Cdkn1a, Cyclin-dependent kinase inhibitor 1A, Rattus norvegicus [A0A8I5ZZ18]

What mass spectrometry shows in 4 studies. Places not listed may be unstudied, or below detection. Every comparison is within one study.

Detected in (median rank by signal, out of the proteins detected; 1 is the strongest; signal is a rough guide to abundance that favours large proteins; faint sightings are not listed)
* bone marrow mesenchymal stromal cells — no. 4400 of 7300 (1 study)

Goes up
* membrane-enriched fraction of rat L6 myoblast cell line differentiated into myotubes | 1 day of differentiation vs undifferentiated myoblasts | 1.3× (n=3)
* lung tissue of rats | 3 h after oleic acid vs before treatment | 2.1× (n=3)
* lung tissue of rats | 6 h after oleic acid vs before treatment | 2.4× (n=3)
* neonatal rat ventricular myocytes in culture | Tbx18 transduction vs GFP transduction | 1.5× (n=5)